## Proteome of mouse bone marrow-derived preosteoclasts cultured with M-CSF and arginine (1 to 277 of 5554)

Mouse bone marrow cells were grown with macrophage colony-stimulating factor (M-CSF) for three days to make osteoclast precursors. They were then kept in M-CSF in an arginine-free medium with dialysed serum, with L-arginine added back, and whole-cell lysates were measured. Without RANKL these cells stay mononuclear, macrophage-like precursors and do not fuse into osteoclasts.

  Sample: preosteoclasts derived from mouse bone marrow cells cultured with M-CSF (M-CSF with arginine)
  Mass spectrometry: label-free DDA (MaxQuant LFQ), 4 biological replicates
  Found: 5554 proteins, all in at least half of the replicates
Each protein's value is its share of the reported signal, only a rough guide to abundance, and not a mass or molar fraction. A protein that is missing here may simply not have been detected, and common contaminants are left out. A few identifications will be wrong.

| Rank | Gene | Protein id | Protein name | Share (%) |
| --- | --- | --- | --- | --- |
| 1 | Actg1 | P63260 | Actin, cytoplasmic 2 | 1.8 |
| 2 | Myh9 | Q8VDD5 | Myosin-9 | 0.81 |
| 3 | H4c1 | P62806 | Histone H4 | 0.77 |
| 4 | Flna | Q8BTM8 | Filamin-A | 0.75 |
| 5 | H3c2 | P84228 | Histone H3.2 | 0.7 |
| 6 | Eef1a1 | P10126 | Elongation factor 1-alpha 1 | 0.69 |
| 7 | H2bc4/H2bc9 | Q6ZWY9 | Histone H2B type 1-C/E/G | 0.65 |
| 8 | Psap | Q61207 | Prosaposin | 0.65 |
| 9 | Lcp1 | Q61233 | Plastin-2 | 0.64 |
| 10 | Pkm | P52480 | Pyruvate kinase PKM | 0.54 |
| 11 | H1-2 | P15864 | Histone H1.2 | 0.54 |
| 12 | Iqgap1 | Q9JKF1 | Ras GTPase-activating-like protein IQGAP1 | 0.5 |
| 13 | Tln1 | P26039 | Talin-1 | 0.5 |
| 14 | Tkt | P40142 | Transketolase | 0.48 |
| 15 | Cltc | Q68FD5 | Clathrin heavy chain 1 | 0.46 |
| 16 | Aldh2 | P47738 | Aldehyde dehydrogenase, mitochondrial | 0.45 |
| 17 | Plec | Q9QXS1 | Plectin | 0.45 |
| 18 | Msn | P26041 | Moesin | 0.44 |
| 19 | Eno1 | P17182 | Alpha-enolase | 0.43 |
| 20 | Eef2 | P58252 | Elongation factor 2 | 0.42 |
| 21 | Hist1h2af/H2ac15/H2ac25/… | Q8CGP5 | Histone H2A type 1-F | 0.41 |
| 22 | Atp5f1a | Q03265 | ATP synthase F(1) complex subunit alpha, mitochondrial | 0.41 |
| 23 | Anxa5 | P48036 | Annexin A5 | 0.4 |
| 24 | Cfl1 | P18760 | Cofilin-1 | 0.4 |
| 25 | Dync1h1 | Q9JHU4 | Cytoplasmic dynein 1 heavy chain 1 | 0.39 |
| 26 | Hspa8 | P63017 | Heat shock cognate 71 kDa protein | 0.37 |
| 27 | Hsp90b1 | P08113 | Endoplasmin | 0.37 |
| 28 | Prdx1 | P35700 | Peroxiredoxin-1 | 0.37 |
| 29 | Aldoa | P05064 | Fructose-bisphosphate aldolase A | 0.35 |
| 30 | Chil3 | O35744 | Chitinase-like protein 3 | 0.34 |
| 31 | Hsp90ab1 | P11499 | Heat shock protein HSP 90-beta | 0.34 |
| 32 | Cap1 | P40124 | Adenylyl cyclase-associated protein 1 | 0.33 |
| 33 | Vim | P20152 | Vimentin | 0.32 |
| 34 | Pgd | Q9DCD0 | 6-phosphogluconate dehydrogenase, decarboxylating | 0.32 |
| 35 | G6pdx | Q00612 | Glucose-6-phosphate 1-dehydrogenase X | 0.32 |
| 36 | Ahnak | E9Q616 | AHNAK nucleoprotein | 0.31 |
| 37 | Gdi2 | Q61598 | Rab GDP dissociation inhibitor beta | 0.3 |
| 38 | Vcp | Q01853 | Transitional endoplasmic reticulum ATPase | 0.29 |
| 39 | Atp5f1b | P56480 | ATP synthase F(1) complex catalytic subunit beta, mitochondrial | 0.29 |
| 40 | Pgk1 | P09411 | Phosphoglycerate kinase 1 | 0.29 |
| 41 | H1-5 | P43276 | Histone H1.5 | 0.28 |
| 42 | Mdh2 | P08249 | Malate dehydrogenase, mitochondrial | 0.28 |
| 43 | Pdia3 | P27773 | Protein disulfide-isomerase A3 | 0.28 |
| 44 | Hspa5 | P20029 | Endoplasmic reticulum chaperone BiP | 0.27 |
| 45 | Ctsd | P18242 | Cathepsin D | 0.27 |
| 46 | Coro1a | O89053 | Coronin-1A | 0.27 |
| 47 | Taldo1 | Q93092 | Transaldolase | 0.27 |
| 48 | Tpm3 | P21107 | Tropomyosin alpha-3 chain | 0.26 |
| 49 | Calr | P14211 | Calreticulin | 0.25 |
| 50 | Nme2 | Q01768 | Nucleoside diphosphate kinase B | 0.25 |
| 51 | Pfn1 | P62962 | Profilin-1 | 0.25 |
| 52 | Ldha | P06151 | L-lactate dehydrogenase A chain | 0.24 |
| 53 | Anxa1 | P10107 | Annexin A1 | 0.24 |
| 54 | Gapdh | P16858 | Glyceraldehyde-3-phosphate dehydrogenase | 0.24 |
| 55 | Hspd1 | P63038 | 60 kDa heat shock protein, mitochondrial | 0.23 |
| 56 | Ctsb | P10605 | Cathepsin B | 0.23 |
| 57 | Slc25a5 | P51881 | ADP/ATP translocase 2 | 0.23 |
| 58 | Cndp2 | Q9D1A2 | Cytosolic non-specific dipeptidase | 0.23 |
| 59 | Cat | P24270 | Catalase | 0.22 |
| 60 | Ppia | P17742 | Peptidyl-prolyl cis-trans isomerase A | 0.22 |
| 61 | Lgals1 | P16045 | Galectin-1 | 0.22 |
| 62 | Gsn | P13020 | Gelsolin | 0.22 |
| 63 | Tuba1b | P05213 | Tubulin alpha-1B chain | 0.22 |
| 64 | P4hb | P09103 | Protein disulfide-isomerase | 0.22 |
| 65 | Anxa2 | P07356 | Annexin A2 | 0.21 |
| 66 | Idh1 | O88844 | Isocitrate dehydrogenase [NADP] cytoplasmic | 0.21 |
| 67 | Uba1 | Q02053 | Ubiquitin-like modifier-activating enzyme 1 | 0.21 |
| 68 | Actr3 | Q99JY9 | Actin-related protein 3 | 0.21 |
| 69 | F13a1 | Q8BH61 | Coagulation factor XIII A chain | 0.21 |
| 70 | Wdr1 | O88342 | WD repeat-containing protein 1 | 0.2 |
| 71 | Rps9 | Q6ZWN5 | Small ribosomal subunit protein uS4 | 0.2 |
| 72 | Siglec1 | Q62230 | Sialoadhesin | 0.2 |
| 73 | Itgam | Q3U1U4 |  | 0.19 |
| 74 | S100a9 | P31725 | Protein S100-A9 | 0.19 |
| 75 | Cs | Q9CZU6 | Citrate synthase, mitochondrial | 0.19 |
| 76 | Ywhaz | P63101 | 14-3-3 protein zeta/delta | 0.19 |
| 77 | Lmnb1 | P14733 | Lamin-B1 | 0.18 |
| 78 | Actn4 | P57780 | Alpha-actinin-4 | 0.18 |
| 79 | Cse1l | Q9ERK4 | Exportin-2 | 0.18 |
| 80 | Lta4h | P24527 | Leukotriene A-4 hydrolase | 0.18 |
| 81 | Eif4a1 | P60843 | Eukaryotic initiation factor 4A-I | 0.18 |
| 82 | Mpo | P11247 | Myeloperoxidase | 0.18 |
| 83 | Mrc1 | Q61830 | Macrophage mannose receptor 1 | 0.18 |
| 84 | Rpl6 | P47911 | Large ribosomal subunit protein eL6 | 0.17 |
| 85 | Gstm1 | P10649 | Glutathione S-transferase Mu 1 | 0.17 |
| 86 | Fasn | P19096 | Fatty acid synthase | 0.17 |
| 87 | Rnf213 | E9Q555 | E3 ubiquitin-protein ligase RNF213 | 0.17 |
| 88 | Akr1a1 | Q9JII6 | Aldo-keto reductase family 1 member A1 | 0.17 |
| 89 | Akr1b1 | P45376 | Aldo-keto reductase family 1 member B1 | 0.17 |
| 90 | Rps4x | P62702 | Small ribosomal subunit protein eS4 | 0.16 |
| 91 | Rps3a | P97351 | Small ribosomal subunit protein eS1 | 0.16 |
| 92 | Ca2 | P00920 | Carbonic anhydrase 2 | 0.16 |
| 93 | Rab1a | Q5SW88 | small monomeric GTPase | 0.16 |
| 94 | Fermt3 | Q8K1B8 | Fermitin family homolog 3 | 0.16 |
| 95 | Prdx5 | P99029 | Peroxiredoxin-5, mitochondrial | 0.16 |
| 96 | Calm1 | Q3UKW2 | Calmodulin | 0.16 |
| 97 | Cct8 | P42932 | T-complex protein 1 subunit theta | 0.16 |
| 98 | Arpc2 | Q9CVB6 | Actin-related protein 2/3 complex subunit 2 | 0.16 |
| 99 | Rps3 | P62908 | Small ribosomal subunit protein uS3 | 0.16 |
| 100 | Arhgdib | Q61599 | Rho GDP-dissociation inhibitor 2 | 0.16 |
| 101 | Dpysl2 | O08553 | Dihydropyrimidinase-related protein 2 | 0.15 |
| 102 | Rnh1 | Q91VI7 | Ribonuclease inhibitor | 0.15 |
| 103 | Canx | P35564 | Calnexin | 0.15 |
| 104 | Arhgdia | Q99PT1 | Rho GDP-dissociation inhibitor 1 | 0.15 |
| 105 | Hadha | Q8BMS1 | Trifunctional enzyme subunit alpha, mitochondrial | 0.15 |
| 106 | Prdx2 | Q61171 | Peroxiredoxin-2 | 0.15 |
| 107 | Blvrb | Q923D2 | Flavin reductase (NADPH) | 0.15 |
| 108 | Gpi | P06745 | Glucose-6-phosphate isomerase | 0.15 |
| 109 | Myl6 | Q60605 | Myosin light polypeptide 6 | 0.14 |
| 110 | Anxa6 | P14824 | Annexin A6 | 0.14 |
| 111 | Pdia4 | P08003 | Protein disulfide-isomerase A4 | 0.14 |
| 112 | Esd | Q9R0P3 | S-formylglutathione hydrolase | 0.14 |
| 113 | Esyt1 | Q3U7R1 | Extended synaptotagmin-1 | 0.14 |
| 114 | Ckb | Q04447 | Creatine kinase B-type | 0.14 |
| 115 | Got2 | P05202 | Aspartate aminotransferase, mitochondrial | 0.14 |
| 116 | Hspa9 | P38647 | Stress-70 protein, mitochondrial | 0.14 |
| 117 | Asah1 | Q9WV54 | Acid ceramidase | 0.14 |
| 118 | Lrp1 | Q91ZX7 | Prolow-density lipoprotein receptor-related protein 1 | 0.14 |
| 119 | Hspa4 | Q61316 | Heat shock 70 kDa protein 4 | 0.14 |
| 120 | Glud1 | P26443 | Glutamate dehydrogenase 1, mitochondrial | 0.14 |
| 121 | Arpc1b | Q9WV32 | Actin-related protein 2/3 complex subunit 1B | 0.14 |
| 122 | Ptpn6 | P29351 | Tyrosine-protein phosphatase non-receptor type 6 | 0.13 |
| 123 | S100a4 | P07091 | Protein S100-A4 | 0.13 |
| 124 | Ppp2r1a | Q76MZ3 | Serine/threonine-protein phosphatase 2A 65 kDa regulatory subunit A alpha isoform | 0.13 |
| 125 | Actr2 | P61161 | Actin-related protein 2 | 0.13 |
| 126 | Aco2 | Q99KI0 | Aconitate hydratase, mitochondrial | 0.13 |
| 127 | Cct3 | P80318 | T-complex protein 1 subunit gamma | 0.13 |
| 128 | Rps13 | P62301 | Small ribosomal subunit protein uS15 | 0.13 |
| 129 | Atp6v1a | P50516 | V-type proton ATPase catalytic subunit A | 0.13 |
| 130 | Ap1b1 | O35643 | AP-1 complex subunit beta-1 | 0.13 |
| 131 | Macroh2a1 | Q9QZQ8 | Core histone macro-H2A.1 | 0.13 |
| 132 | Rpl3 | P27659 | Large ribosomal subunit protein uL3 | 0.13 |
| 133 | Ywhae | P62259 | 14-3-3 protein epsilon | 0.13 |
| 134 | Lgals3 | P16110 | Galectin-3 | 0.13 |
| 135 | Ywhag | P61982 | 14-3-3 protein gamma | 0.13 |
| 136 | Eef1g | Q9D8N0 | Elongation factor 1-gamma | 0.13 |
| 137 | Cct2 | P80314 | T-complex protein 1 subunit beta | 0.13 |
| 138 | Fabp5 | Q05816 | Fatty acid-binding protein 5 | 0.13 |
| 139 | Hnrnpa2b1 | O88569 | Heterogeneous nuclear ribonucleoproteins A2/B1 | 0.13 |
| 140 | Tfrc | Q62351 | Transferrin receptor protein 1 | 0.12 |
| 141 | Cdc42 | P60766 | Cell division control protein 42 homolog | 0.12 |
| 142 | Hnrnpk | P61979 | Heterogeneous nuclear ribonucleoprotein K | 0.12 |
| 143 | Copa | Q8CIE6 | Coatomer subunit alpha | 0.12 |
| 144 | Ncl | P09405 | Nucleolin | 0.12 |
| 145 | Rpl4 | Q9D8E6 | Large ribosomal subunit protein uL4 | 0.12 |
| 146 | Rpl13 | P47963 | Large ribosomal subunit protein eL13 | 0.12 |
| 147 | Cct4 | P80315 | T-complex protein 1 subunit delta | 0.12 |
| 148 | Serpinb6 | Q60854 | Serpin B6 | 0.12 |
| 149 | Tmsb4x | P20065 | Thymosin beta-4 | 0.12 |
| 150 | Tgm2 | P21981 | Protein-glutamine gamma-glutamyltransferase 2 | 0.12 |
| 151 | Eif3a | P23116 | Eukaryotic translation initiation factor 3 subunit A | 0.12 |
| 152 | Vps35 | Q9EQH3 | Vacuolar protein sorting-associated protein 35 | 0.12 |
| 153 | Samhd1 | Q60710 | Deoxynucleoside triphosphate triphosphohydrolase SAMHD1 | 0.12 |
| 154 | Epx | P49290 | Eosinophil peroxidase | 0.12 |
| 155 | Lmna | P48678 | Prelamin-A/C | 0.12 |
| 156 | Vdac2 | Q60930 | Non-selective voltage-gated ion channel VDAC2 | 0.12 |
| 157 | Rps16 | P14131 | Small ribosomal subunit protein uS9 | 0.12 |
| 158 | Vcl | Q64727 | Vinculin | 0.12 |
| 159 | Myof | Q69ZN7 | Myoferlin | 0.12 |
| 160 | Pnp | P23492 | Purine nucleoside phosphorylase | 0.12 |
| 161 | Cotl1 | Q9CQI6 | Coactosin-like protein | 0.12 |
| 162 | Stip1 | Q60864 | Stress-induced-phosphoprotein 1 | 0.12 |
| 163 | Tubb4b/Tubb4a | P68372 | Tubulin beta-4B chain | 0.12 |
| 164 | Kpnb1 | P70168 | Importin subunit beta-1 | 0.11 |
| 165 | Rpl10a | P53026 | Large ribosomal subunit protein uL1 | 0.11 |
| 166 | Tcp1 | P11983 | T-complex protein 1 subunit alpha | 0.11 |
| 167 | Rpl7a | P12970 | Large ribosomal subunit protein eL8 | 0.11 |
| 168 | Capzb | P47757 | F-actin-capping protein subunit beta | 0.11 |
| 169 | Itgb2 | P11835 | Integrin beta-2 | 0.11 |
| 170 | Rpn1 | Q91YQ5 | Dolichyl-diphosphooligosaccharide--protein glycosyltransferase subunit 1 | 0.11 |
| 171 | Cyfip1 | Q7TMB8 | Cytoplasmic FMR1-interacting protein 1 | 0.11 |
| 172 | Efhd2 | Q9D8Y0 | EF-hand domain-containing protein D2 | 0.11 |
| 173 | Slc4a1 | P04919 | Band 3 anion transport protein | 0.11 |
| 174 | Rac1 | P63001 | Ras-related C3 botulinum toxin substrate 1 | 0.11 |
| 175 | Slc25a3 | Q8VEM8 | Solute carrier family 25 member 3 | 0.11 |
| 176 | Cd68 | P31996 | Macrosialin | 0.11 |
| 177 | Ap2a2 | P17427 | AP-2 complex subunit alpha-2 | 0.11 |
| 178 | Rps2 | P25444 | Small ribosomal subunit protein uS5 | 0.11 |
| 179 | Ehd4 | Q9EQP2 | EH domain-containing protein 4 | 0.11 |
| 180 | Pdcd6ip | Q9WU78 | Programmed cell death 6-interacting protein | 0.11 |
| 181 | Hexb | P20060 | Beta-hexosaminidase subunit beta | 0.11 |
| 182 | Dock2 | Q8C3J5 | Dedicator of cytokinesis protein 2 | 0.1 |
| 183 | Rpl8 | P62918 | Large ribosomal subunit protein uL2 | 0.1 |
| 184 | Mvp | Q9EQK5 | Major vault protein | 0.1 |
| 185 | Anxa3 | O35639 | Annexin A3 | 0.1 |
| 186 | Atp6v1b2 | P62814 | V-type proton ATPase subunit B, brain isoform | 0.1 |
| 187 | Rps18 | P62270 | Small ribosomal subunit protein uS13 | 0.1 |
| 188 | Ogdh | Q60597 | 2-oxoglutarate dehydrogenase complex component E1 | 0.1 |
| 189 | Por | P37040 | NADPH--cytochrome P450 reductase | 0.1 |
| 190 | Dhx9 | O70133 | ATP-dependent RNA helicase A | 0.1 |
| 191 | Pitpna | P53810 | Phosphatidylinositol transfer protein alpha isoform | 0.1 |
| 192 | Ddx5 | Q61656 | Probable ATP-dependent RNA helicase DDX5 | 0.1 |
| 193 | Ctsa | P16675 | Lysosomal protective protein | 0.1 |
| 194 | Myo1f | Q8CG29 | Myosin IF | 0.1 |
| 195 | Pdxk | Q8K183 | Pyridoxal kinase | 0.1 |
| 196 | Phb1 | P67778 | Prohibitin 1 | 0.1 |
| 197 | Cybb | Q61093 | NADPH oxidase 2 | 0.099 |
| 198 | Ganab | Q8BHN3 | Neutral alpha-glucosidase AB | 0.099 |
| 199 | Cct6a | P80317 | T-complex protein 1 subunit zeta | 0.099 |
| 200 | Vwa5a | Q99KC8 | von Willebrand factor A domain-containing protein 5A | 0.099 |
| 201 | Anxa4 | P97429 | Annexin A4 | 0.098 |
| 202 | Sgpl1 | Q8R0X7 | Sphingosine-1-phosphate lyase 1 | 0.098 |
| 203 | Uap1l1 | Q3TW96 | UDP-N-acetylhexosamine pyrophosphorylase-like protein 1 | 0.098 |
| 204 | Ptprc | P06800 | Receptor-type tyrosine-protein phosphatase C | 0.098 |
| 205 | Rplp0 | P14869 | Large ribosomal subunit protein uL10 | 0.098 |
| 206 | Hnrnpa3 | Q8BG05 | Heterogeneous nuclear ribonucleoprotein A3 | 0.097 |
| 207 | Lamp2 | P17047 | Lysosome-associated membrane glycoprotein 2 | 0.097 |
| 208 | Cct5 | P80316 | T-complex protein 1 subunit epsilon | 0.097 |
| 209 | Gnb1 | P62874 | Guanine nucleotide-binding protein G(I)/G(S)/G(T) subunit beta-1 | 0.097 |
| 210 | Atic | Q9CWJ9 | Bifunctional purine biosynthesis protein ATIC | 0.097 |
| 211 | Hk3 | Q3TRM8 | Hexokinase-3 | 0.096 |
| 212 | Lyz2 | P08905 | Lysozyme C-2 | 0.096 |
| 213 | Rpn2 | Q9DBG6 | Dolichyl-diphosphooligosaccharide--protein glycosyltransferase subunit 2 | 0.096 |
| 214 | Vat1 | Q62465 | Synaptic vesicle membrane protein VAT-1 homolog | 0.095 |
| 215 | Atp1a1 | Q8VDN2 | Sodium/potassium-transporting ATPase subunit alpha-1 | 0.095 |
| 216 | Ehd1 | Q9WVK4 | EH domain-containing protein 1 | 0.095 |
| 217 | Capg | P24452 | Macrophage-capping protein | 0.094 |
| 218 | S100a6 | P14069 | Protein S100-A6 | 0.094 |
| 219 | Arpc4 | P59999 | Actin-related protein 2/3 complex subunit 4 | 0.093 |
| 220 | Hmgb1 | P63158 | High mobility group protein B1 | 0.093 |
| 221 | Pygl | Q9ET01 | Glycogen phosphorylase, liver form | 0.093 |
| 222 | Rps7 | P62082 | Small ribosomal subunit protein eS7 | 0.092 |
| 223 | Etfa | Q99LC5 | Electron transfer flavoprotein subunit alpha, mitochondrial | 0.092 |
| 224 | Ahcy | P50247 | Adenosylhomocysteinase | 0.092 |
| 225 | Rab11b | P46638 | Ras-related protein Rab-11B | 0.092 |
| 226 | Prdx6 | O08709 | Peroxiredoxin-6 | 0.092 |
| 227 | Rpl10/Rpl10l | Q6ZWV3 | Large ribosomal subunit protein uL16 | 0.092 |
| 228 | Uggt1 | Q6P5E4 | UDP-glucose:glycoprotein glucosyltransferase 1 | 0.092 |
| 229 | Rpl7 | P14148 | Large ribosomal subunit protein uL30 | 0.091 |
| 230 | Tpi1 | P17751 | Triosephosphate isomerase | 0.091 |
| 231 | Gnai2 | P08752 | Guanine nucleotide-binding protein G(i) subunit alpha-2 | 0.091 |
| 232 | Pabpc1 | P29341 | Polyadenylate-binding protein 1 | 0.091 |
| 233 | Prdx4 | O08807 | Peroxiredoxin-4 | 0.091 |
| 234 | Rps27a | P62983 | Ubiquitin-ribosomal protein eS31 fusion protein | 0.09 |
| 235 | Pa2g4 | P50580 | Proliferation-associated protein 2G4 | 0.09 |
| 236 | Rps12 | P63323 | Small ribosomal subunit protein eS12 | 0.09 |
| 237 | Prpf8 | Q99PV0 | Pre-mRNA-processing-splicing factor 8 | 0.089 |
| 238 | Rpl13a | P19253 | Large ribosomal subunit protein uL13 | 0.089 |
| 239 | Hexa | P29416 | Beta-hexosaminidase subunit alpha | 0.089 |
| 240 | Rps11 | P62281 | Small ribosomal subunit protein uS17 | 0.089 |
| 241 | Iqgap2 | Q3UQ44 | Ras GTPase-activating-like protein IQGAP2 | 0.089 |
| 242 | Pgam1 | Q9DBJ1 | Phosphoglycerate mutase 1 | 0.088 |
| 243 | Nampt | Q99KQ4 | Nicotinamide phosphoribosyltransferase | 0.088 |
| 244 | Cct7 | P80313 | T-complex protein 1 subunit eta | 0.088 |
| 245 | Acly | Q3V117 | ATP-citrate synthase | 0.088 |
| 246 | Ptgr1 | Q91YR9 | Prostaglandin reductase 1 | 0.088 |
| 247 | Dars1 | Q922B2 | Aspartate--tRNA ligase, cytoplasmic | 0.088 |
| 248 | Aldh9a1 | Q9JLJ2 | 4-trimethylaminobutyraldehyde dehydrogenase | 0.087 |
| 249 | Anpep | P97449 | Aminopeptidase N | 0.087 |
| 250 | Spta1 | P08032 | Spectrin alpha chain, erythrocytic 1 | 0.087 |
| 251 | Arpc3 | Q9JM76 | Actin-related protein 2/3 complex subunit 3 | 0.086 |
| 252 | Hsp90aa1 | P07901 | Heat shock protein HSP 90-alpha | 0.086 |
| 253 | H2bc7/Hist1h2bp/H2bc1 | P10853 | Histone H2B type 1-F/J/L | 0.086 |
| 254 | Eprs1 | Q8CGC7 | Bifunctional glutamate/proline--tRNA ligase | 0.086 |
| 255 | Pdia6 | Q922R8 | Protein disulfide-isomerase A6 | 0.085 |
| 256 | Blvra | Q9CY64 | Biliverdin reductase A | 0.085 |
| 257 | Psme1 | P97371 | Proteasome activator complex subunit 1 | 0.084 |
| 258 | Fh | P97807 | Fumarate hydratase, mitochondrial | 0.084 |
| 259 | Ran | P62827 | GTP-binding nuclear protein Ran | 0.084 |
| 260 | Rhog | P84096 | Rho-related GTP-binding protein RhoG | 0.083 |
| 261 | Ngp | O08692 | Neutrophilic granule protein | 0.083 |
| 262 | Rrbp1 | Q99PL5 | Ribosome-binding protein 1 | 0.083 |
| 263 | Snd1 | Q78PY7 | Staphylococcal nuclease domain-containing protein 1 | 0.082 |
| 264 | Ipo5 | Q8BKC5 | Importin-5 | 0.082 |
| 265 | Sod1 | P08228 | Superoxide dismutase [Cu-Zn] | 0.082 |
| 266 | Rack1 | P68040 | Small ribosomal subunit protein RACK1 | 0.081 |
| 267 | Arpc5 | Q9CPW4 | Actin-related protein 2/3 complex subunit 5 | 0.081 |
| 268 | H2-D1 | P01899 | H-2 class I histocompatibility antigen, D-B alpha chain | 0.081 |
| 269 | Fth1 | P09528 | Ferritin heavy chain | 0.08 |
| 270 | Ube2n | P61089 | Ubiquitin-conjugating enzyme E2 N | 0.08 |
| 271 | Ncf2 | O70145 | Neutrophil cytosol factor 2 | 0.08 |
| 272 | Nckap1l | Q8K1X4 | Nck-associated protein 1-like | 0.08 |
| 273 | Snrnp200 | Q6P4T2 | U5 small nuclear ribonucleoprotein 200 kDa helicase | 0.08 |
| 274 | Npm1 | Q61937 | Nucleophosmin | 0.08 |
| 275 | Mif | P34884 | Macrophage migration inhibitory factor | 0.08 |
| 276 | Vdac1 | Q60932 | Non-selective voltage-gated ion channel VDAC1 | 0.08 |
| 277 | Hyou1 | Q9JKR6 | Hypoxia up-regulated protein 1 | 0.079 |

The most abundant proteins are cytoskeletal (actin, non-muscle myosin-9, filamin A, plastin-2, talin-1, moesin), histones, and glycolytic and pentose phosphate enzymes such as transketolase, G6PD, 6-phosphogluconate dehydrogenase and transaldolase. Prosaposin and cathepsin D reflect the lysosome-rich character of these precursors, and chitinase-like protein 3 (Chil3) their macrophage-like character. Values are each protein's share of the summed protein signal in the sample, not absolute amounts.